**Peptidyl-prolyl cis-trans isomerase (FTN_0921) in Francisella tularensis [A0Q6E4]**

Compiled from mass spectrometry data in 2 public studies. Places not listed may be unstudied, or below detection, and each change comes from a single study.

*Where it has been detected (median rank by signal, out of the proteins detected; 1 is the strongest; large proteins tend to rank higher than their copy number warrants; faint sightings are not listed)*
- cultured cells; no. 180 of 1300 (1 study)

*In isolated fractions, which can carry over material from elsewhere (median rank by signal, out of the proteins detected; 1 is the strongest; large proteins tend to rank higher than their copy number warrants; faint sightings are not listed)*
- cultured cells, membranes; no. 82 of 1100 (1 study)

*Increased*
- membrane-enriched fraction of Francisella tularensis subsp. novicida U112 cultures | lpxL null mutant vs wild type, both at 21 °C | 1.6× (n=3)